== NCU01827, 60S ribosomal protein L27, Neurospora crassa [Q1K580] ==

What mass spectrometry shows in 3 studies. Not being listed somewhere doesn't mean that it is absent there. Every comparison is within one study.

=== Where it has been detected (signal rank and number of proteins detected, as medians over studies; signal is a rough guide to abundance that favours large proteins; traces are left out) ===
* cultured cells [no. 330 of 3200 (2 studies, 200 to 460)]
* mycelium [no. 490 of 3600 (1 study)]
* conidia [no. 720 of 3600 (1 study)]